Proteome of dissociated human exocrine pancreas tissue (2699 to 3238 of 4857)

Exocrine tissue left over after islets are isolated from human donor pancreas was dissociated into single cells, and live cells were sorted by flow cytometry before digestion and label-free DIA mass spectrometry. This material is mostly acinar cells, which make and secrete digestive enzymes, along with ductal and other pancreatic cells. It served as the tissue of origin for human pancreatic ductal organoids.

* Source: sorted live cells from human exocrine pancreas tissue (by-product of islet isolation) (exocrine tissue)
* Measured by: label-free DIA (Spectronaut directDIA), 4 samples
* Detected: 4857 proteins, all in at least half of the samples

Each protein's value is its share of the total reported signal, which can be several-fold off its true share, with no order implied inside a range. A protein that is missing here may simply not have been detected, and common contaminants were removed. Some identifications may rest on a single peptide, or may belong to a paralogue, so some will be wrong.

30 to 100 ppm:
* AACS [Q86V21]
* AADAC [P22760]
* AAMDC [Q9H7C9]
* AARS2 [Q5JTZ9]
* AASDHPPT [Q9NRN7]
* ABCF2 [Q9UG63]
* ABI1 [Q8IZP0]
* ACSL4 [O60488]
* ACSL5 [Q9ULC5]
* ACSS2 [Q9NR19]
* ACTR10 [Q9NZ32]
* ACYP2 [P14621]
* ADA [P00813]
* ADIRF [Q15847]
* ADO [Q96SZ5]
* AGFG1 [P52594]
* AGO2 [Q9UKV8]
* AGTRAP [Q6RW13]
* ALCAM [Q13740]
* ALG3 [Q92685]
* ALOX5AP [P20292]
* ALPL [P05186]
* ANKFY1 [Q9P2R3]
* ANKMY2 [Q8IV38]
* ANKRD28 [O15084]
* ANO10 [Q9NW15]
* APOL2 [Q9BQE5]
* APP [P05067]
* ARFGEF1 [Q9Y6D6]
* ARHGAP12 [Q8IWW6]
* ARHGEF2 [Q92974]
* ARIH1 [Q9Y4X5]
* ARL3 [P36405]
* ARL6IP4 [Q66PJ3]
* ARMCX2 [Q7L311]
* ARMCX3 [Q9UH62]
* ARMT1 [Q9H993]
* ARRB1 [P49407]
* ATAD3A [Q9NVI7]
* ATP2B1 [P20020]
* ATPAF2 [Q8N5M1]
* AUP1 [Q9Y679]
* BABAM2 [Q9NXR7]
* BCL2L1 [Q07817]
* BCL7C [Q8WUZ0]
* BCS1L [Q9Y276]
* BET1 [O15155]
* BID [P55957]
* BIN1 [O00499]
* BLOC1S1 [P78537]
* BLOC1S2 [Q6QNY1]
* BLOC1S3 [Q6QNY0]
* BOP1 [Q14137]
* BRCC3 [P46736]
* BRI3BP [Q8WY22]
* BSDC1 [Q9NW68]
* BUD31 [P41223]
* BYSL [Q13895]
* C3 [P01024]
* CA12 [O43570]
* CAMK1D [Q8IU85]
* CANT1 [Q8WVQ1]
* CARS2 [Q9HA77]
* CAV1 [Q03135]
* CBFB [Q13951]
* CCDC12 [Q8WUD4]
* CCDC43 [Q96MW1]
* CD99 [P14209]
* CDC40 [O60508]
* CDC42BPB [Q9Y5S2]
* CDC42EP4 [Q9H3Q1]
* CDK7 [P50613]
* CDK9 [P50750]
* CDS2 [O95674]
* CEBPZ [Q03701]
* CGGBP1 [Q9UFW8]
* CGNL1 [Q0VF96]
* CHCHD4 [Q8N4Q1]
* CHMP4A [Q9BY43]
* CHTOP [Q9Y3Y2]
* CIB1 [Q99828]
* CKAP5 [Q14008]
* CKMT1A [P12532]
* CLIC2 [O15247]
* CLIC3 [O95833]
* CLIP1 [P30622]
* CLPP [Q16740]
* CLPTM1 [O96005]
* CLUH [O75153]
* CMTM4 [Q8IZR5]
* CNOT2 [Q9NZN8]
* COA4 [Q9NYJ1]
* COG5 [Q9UP83]
* COG6 [Q9Y2V7]
* COMMD3 [Q9UBI1]
* COMMD4 [Q9H0A8]
* COMMD7 [Q86VX2]
* COPS9 [Q8WXC6]
* COQ6 [Q9Y2Z9]
* CPPED1 [Q9BRF8]
* CPSF2 [Q9P2I0]
* CRADD [P78560]
* CRYBG1 [Q9Y4K1]
* CSNK2A1 [P68400]
* CSNK2A2 [P19784]
* CTH [P32929]
* CTNNBL1 [Q8WYA6]
* CUL2 [Q13617]
* CUL4A [Q13619]
* CUL5 [Q93034]
* CWC22 [Q9HCG8]
* DAP3 [P51398]
* DCAF8 [Q5TAQ9]
* DCP1A [Q9NPI6]
* DCTPP1 [Q9H773]
* DDX21 [Q9NR30]
* DDX23 [Q9BUQ8]
* DDX27 [Q96GQ7]
* DDX28 [Q9NUL7]
* DDX3Y [O15523]
* DGLUCY [Q7Z3D6]
* DHCR7 [Q9UBM7]
* DHFR [P00374]
* DHRS1 [Q96LJ7]
* DHRS11 [Q6UWP2]
* DHX29 [Q7Z478]
* DHX37 [Q8IY37]
* DLGAP4 [Q9Y2H0]
* DMAP1 [Q9NPF5]
* DNAAF5 [Q86Y56]
* DNAJB2 [P25686]
* DNAJC17 [Q9NVM6]
* DNAJC5 [Q9H3Z4]
* DOCK7 [Q96N67]
* DPYSL3 [Q14195]
* DTX3L [Q8TDB6]
* DTYMK [P23919]
* DUSP23 [Q9BVJ7]
* EBAG9 [O00559]
* ECSIT [Q9BQ95]
* EIF3M [Q7L2H7]
* ELMO3 [Q96BJ8]
* ELMOD2 [Q8IZ81]
* ELOA [Q14241]
* ELOC [Q15369]
* EMG1 [Q92979]
* ENPP1 [P22413]
* EPB41 [P11171]
* EPB41L4B [Q9H329]
* EPN1 [Q9Y6I3]
* EXOC1 [Q9NV70]
* EXOC5 [O00471]
* EXOC7 [Q9UPT5]
* EXOC8 [Q8IYI6]
* EXOSC4 [Q9NPD3]
* EXOSC8 [Q96B26]
* FAM114A1 [Q8IWE2]
* FAM136A [Q96C01]
* FAM20B [O75063]
* FAM210A [Q96ND0]
* FAM50A [Q14320]
* FAM91A1 [Q658Y4]
* FBXO4 [Q9UKT5]
* FCER1G [P30273]
* FERMT2 [Q96AC1]
* FLAD1 [Q8NFF5]
* FN3K [Q9H479]
* FN3KRP [Q9HA64]
* FNTA [P49354]
* FOXK1 [P85037]
* FPGT [O14772]
* FRG1 [Q14331]
* FTSJ3 [Q8IY81]
* FYCO1 [Q9BQS8]
* GABPA [Q06546]
* GAK [O14976]
* GALC [P54803]
* GATA6 [Q92908]
* GCHFR [P30047]
* GGT7 [Q9UJ14]
* GLRX5 [Q86SX6]
* GLUL [P15104]
* GNE [Q9Y223]
* GNG7 [O60262]
* GNPAT [O15228]
* GOLGA4 [Q13439]
* GOLGA5 [Q8TBA6]
* GOLM1 [Q8NBJ4]
* GOLM2 [Q6P4E1]
* GPR107 [Q5VW38]
* GRB10 [Q13322]
* GRIPAP1 [Q4V328]
* GRK2 [P25098]
* GRSF1 [Q12849]
* GSPT2 [Q8IYD1]
* GTF2A1 [P52655]
* GTF2F2 [P13984]
* GTF3C1 [Q12789]
* H3-3A [P84243]
* H3C15 [Q71DI3]
* HACD2 [Q6Y1H2]
* HERC4 [Q5GLZ8]
* HKDC1 [Q2TB90]
* HMBS [P08397]
* HOOK1 [Q9UJC3]
* HPCAL1 [P37235]
* HSPBP1 [Q9NZL4]
* HTATIP2 [Q9BUP3]
* ICAM1 [P05362]
* ICMT [O60725]
* IFT25 [Q9Y547]
* IK [Q13123]
* INPP1 [P49441]
* INTS8 [Q75QN2]
* IPO9 [Q96P70]
* ITGA5 [P08648]
* JCAD [Q9P266]
* JMJD7 [P0C870]
* KCTD12 [Q96CX2]
* KIAA1217 [Q5T5P2]
* KIF1A [Q12756]
* KIF2A [O00139]
* KIF2C [Q99661]
* KIFBP [Q96EK5]
* KLC4 [Q9NSK0]
* KNOP1 [Q1ED39]
* KRR1 [Q13601]
* LAMTOR4 [Q0VGL1]
* LARP7 [Q4G0J3]
* LCN2 [P80188]
* LEMD2 [Q8NC56]
* LGALS9 [O00182]
* LMAN2L [Q9H0V9]
* LMCD1 [Q9NZU5]
* LPCAT2 [Q7L5N7]
* LRATD2 [Q96KN1]
* LSG1 [Q9H089]
* LSM1 [O15116]
* LSM14A [Q8ND56]
* LYRM7 [Q5U5X0]
* LZIC [Q8WZA0]
* MACO1 [Q8N5G2]
* MAK16 [Q9BXY0]
* MAP2K3 [P46734]
* MAPK14 [Q16539]
* MARS2 [Q96GW9]
* MEIS1 [O00470]
* METTL14 [Q9HCE5]
* METTL26 [Q96S19]
* MGLL [Q99685]
* MGMT [P16455]
* MINDY1 [Q8N5J2]
* MIOS [Q9NXC5]
* MLYCD [O95822]
* MOV10 [Q9HCE1]
* MPP1 [Q00013]
* MRPL1 [Q9BYD6]
* MRPL15 [Q9P015]
* MRPL17 [Q9NRX2]
* MRPL28 [Q13084]
* MRPL30 [Q8TCC3]
* MRPL34 [Q9BQ48]
* MRPS11 [P82912]
* MRPS18B [Q9Y676]
* MRPS28 [Q9Y2Q9]
* MRPS30 [Q9NP92]
* MRPS33 [Q9Y291]
* MRPS6 [P82932]
* MRPS7 [Q9Y2R9]
* MRRF [Q96E11]
* MSH6 [P52701]
* MSI2 [Q96DH6]
* MSMO1 [Q15800]
* MSRA [Q9UJ68]
* MT-ND1 [P03886]
* MTHFD1L [Q6UB35]
* MTPAP [Q9NVV4]
* MTRES1 [Q9P0P8]
* MUC5AC [P98088]
* MUCL1 [Q96DR8]
* MVB12A [Q96EY5]
* MVD [P53602]
* MYEF2 [Q9P2K5]
* MYL4 [P12829]
* MYL9 [P24844]
* MYOF [Q9NZM1]
* NAA10 [P41227]
* NAA25 [Q14CX7]
* NCEH1 [Q6PIU2]
* NCK1 [P16333]
* NCK2 [O43639]
* NDUFAF2 [Q8N183]
* NDUFAF7 [Q7L592]
* NDUFV3 [P56181]
* NEK9 [Q8TD19]
* NELFCD [Q8IXH7]
* NELFE [P18615]
* NENF [Q9UMX5]
* NES [P48681]
* NIFK [Q9BYG3]
* NLRC5 [Q86WI3]
* NMD3 [Q96D46]
* NOC2L [Q9Y3T9]
* NR2C2AP [Q86WQ0]
* NRAS [P01111]
* NRBP1 [Q9UHY1]
* NRCAM [Q92823]
* NT5C [Q8TCD5]
* NT5DC1 [Q5TFE4]
* NUDT2 [P50583]
* NUDT3 [O95989]
* NUDT8 [Q8WV74]
* NUMB [P49757]
* NUP214 [P35658]
* NUP43 [Q8NFH3]
* NXN [Q6DKJ4]
* OAS3 [Q9Y6K5]
* OPA1 [O60313]
* OTUD7B [Q6GQQ9]
* OXSM [Q9NWU1]
* P4HA1 [P13674]
* PABPC3 [Q9H361]
* PAF1 [Q8N7H5]
* PAFAH1B3 [Q15102]
* PAK1 [Q13153]
* PARP9 [Q8IXQ6]
* PAWR [Q96IZ0]
* PAXBP1 [Q9Y5B6]
* PCYT1A [P49585]
* PDCD11 [Q14690]
* PDPR [Q8NCN5]
* PECAM1 [P16284]
* PELO [Q9BRX2]
* PEX11B [O96011]
* PEX14 [O75381]
* PFKP [Q01813]
* PGGHG [Q32M88]
* PGM2L1 [Q6PCE3]
* PGPEP1L [A6NFU8]
* PHIP [Q8WWQ0]
* PI4K2A [Q9BTU6]
* PKP4 [Q99569]
* PLBD1 [Q6P4A8]
* PLBD2 [Q8NHP8]
* PLEKHA6 [Q9Y2H5]
* PLOD1 [Q02809]
* PLOD2 [O00469]
* PLSCR1 [O15162]
* PLSCR4 [Q9NRQ2]
* PLXNB2 [O15031]
* PM20D2 [Q8IYS1]
* PMPCA [Q10713]
* PNP [P00491]
* PNPLA2 [Q96AD5]
* POGLUT1 [Q8NBL1]
* POGZ [Q7Z3K3]
* POLR1C [O15160]
* POLR1D [P0DPB6]
* POLR2G [P62487]
* PPID [Q08752]
* PPIH [O43447]
* PPIP5K2 [O43314]
* PPME1 [Q9Y570]
* PPP1R12A [O14974]
* PPP1R8 [Q12972]
* PPP2R5A [Q15172]
* PRKCA [P17252]
* PRKRA [O75569]
* PRPF31 [Q8WWY3]
* PRPF4 [O43172]
* PRPSAP2 [O60256]
* PSMB10 [P40306]
* PSMB8 [P28062]
* PSME4 [Q14997]
* PTPN23 [Q9H3S7]
* PTPRC [P08575]
* PUDP [Q08623]
* PURB [Q96QR8]
* PWP1 [Q13610]
* PWP2 [Q15269]
* PXN [P49023]
* QNG1 [Q5T6V5]
* RAB11FIP1 [Q6WKZ4]
* RAB32 [Q13637]
* RAB33B [Q9H082]
* RAB3GAP1 [Q15042]
* RAD21 [O60216]
* RAI14 [Q9P0K7]
* RALA [P11233]
* RALGAPA2 [Q2PPJ7]
* RANBP2 [P49792]
* RANBP3 [Q9H6Z4]
* RAP1GDS1 [P52306]
* RAVER1 [Q8IY67]
* RBBP5 [Q15291]
* RBM15 [Q96T37]
* RBM42 [Q9BTD8]
* RBMXL2 [O75526]
* RCN2 [Q14257]
* RIOX2 [Q8IUF8]
* RIPK1 [Q13546]
* RNASET2 [O00584]
* RNF114 [Q9Y508]
* RNF170 [Q96K19]
* RPL29 [P47914]
* RPL36AL [Q969Q0]
* RPRD1B [Q9NQG5]
* RRAS2 [P62070]
* RRM2B [Q7LG56]
* RRP15 [Q9Y3B9]
* RRP8 [O43159]
* SAFB2 [Q14151]
* SAP30BP [Q9UHR5]
* SAR1A [Q9NR31]
* SCFD2 [Q8WU76]
* SCYL2 [Q6P3W7]
* SDR39U1 [Q9NRG7]
* SELENOT [P62341]
* SEPSECS [Q9HD40]
* SERPINA4 [P29622]
* SERPINB8 [P50452]
* SERPINF1 [P36955]
* SERPINH1 [P50454]
* SERPINI1 [Q99574]
* SGSH [P51688]
* SIGIRR [Q6IA17]
* SIN3A [Q96ST3]
* SIRT2 [Q8IXJ6]
* SIRT3 [Q9NTG7]
* SIRT5 [Q9NXA8]
* SLC1A4 [P43007]
* SLC1A5 [Q15758]
* SLC25A12 [O75746]
* SLC25A21 [Q9BQT8]
* SLC25A46 [Q96AG3]
* SLC27A1 [Q6PCB7]
* SLC27A2 [O14975]
* SLC27A3 [Q5K4L6]
* SLC27A4 [Q6P1M0]
* SLC30A9 [Q6PML9]
* SLC38A10 [Q9HBR0]
* SLC41A3 [Q96GZ6]
* SLMAP [Q14BN4]
* SMAD4 [Q13485]
* SMAP2 [Q8WU79]
* SNAP23 [O00161]
* SNRPD1 [P62314]
* SORBS3 [O60504]
* SP100 [P23497]
* SPAG7 [O75391]
* SPATS2L [Q9NUQ6]
* SPTLC1 [O15269]
* SRBD1 [Q8N5C6]
* SRSF11 [Q05519]
* SRSF4 [Q08170]
* STAM [Q92783]
* STAMBP [O95630]
* STAU1 [O95793]
* STBD1 [O95210]
* STING1 [Q86WV6]
* STMN4 [Q9H169]
* STRN3 [Q13033]
* STUB1 [Q9UNE7]
* STX12 [Q86Y82]
* STX18 [Q9P2W9]
* STX3 [Q13277]
* SUMO2 [P61956]
* SUN2 [Q9UH99]
* SUOX [P51687]
* SUPV3L1 [Q8IYB8]
* SWAP70 [Q9UH65]
* SYCP1 [Q15431]
* SYMPK [Q92797]
* SYNE2 [Q8WXH0]
* SYTL4 [Q96C24]
* TBC1D8B [Q0IIM8]
* TBRG4 [Q969Z0]
* TBXAS1 [P24557]
* TECPR1 [Q7Z6L1]
* THOC3 [Q96J01]
* TIMM21 [Q9BVV7]
* TIMM9 [Q9Y5J7]
* TIMP1 [P01033]
* TK2 [O00142]
* TMBIM1 [Q969X1]
* TMEM147 [Q9BVK8]
* TMEM179B [Q7Z7N9]
* TMEM63A [O94886]
* TOM1 [O60784]
* TOM1L2 [Q6ZVM7]
* TP53I11 [O14683]
* TP53RK [Q96S44]
* TPMT [P51580]
* TRIM2 [Q9C040]
* TRIM21 [P19474]
* TRIP12 [Q14669]
* TRMT10C [Q7L0Y3]
* TSG101 [Q99816]
* TUBB [P07437]
* TUBGCP2 [Q9BSJ2]
* TWF2 [Q6IBS0]
* TXNRD2 [Q9NNW7]
* TYMP [P19971]
* UBAP2L [Q14157]
* UBE2O [Q9C0C9]
* UBE4A [Q14139]
* UBL3 [O95164]
* UBL4A [P11441]
* UBR7 [Q8N806]
* UCKL1 [Q9NWZ5]
* USP10 [Q14694]
* USP15 [Q9Y4E8]
* USP39 [Q53GS9]
* USP8 [P40818]
* UTP15 [Q8TED0]
* VAMP2 [P63027]
* VCPIP1 [Q96JH7]
* VILL [O15195]
* VPS51 [Q9UID3]
* VPS53 [Q5VIR6]
* VTI1A [Q96AJ9]
* VTI1B [Q9UEU0]
* WARS2 [Q9UGM6]
* WASHC5 [Q12768]
* WIPF2 [Q8TF74]
* XAB2 [Q9HCS7]
* XPOT [O43592]
* YLPM1 [P49750]
* YTHDF3 [Q7Z739]
* YY1 [P25490]
* ZBTB8OS [Q8IWT0]
* ZC3H14 [Q6PJT7]
* ZFR [Q96KR1]
* ZNF598 [Q86UK7]
* ZNF622 [Q969S3]
* ZNF638 [Q14966]
* ZPR1 [O75312]
* ZRANB2 [O95218]
* ZW10 [O43264]

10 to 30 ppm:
* KIF21A [Q7Z4S6]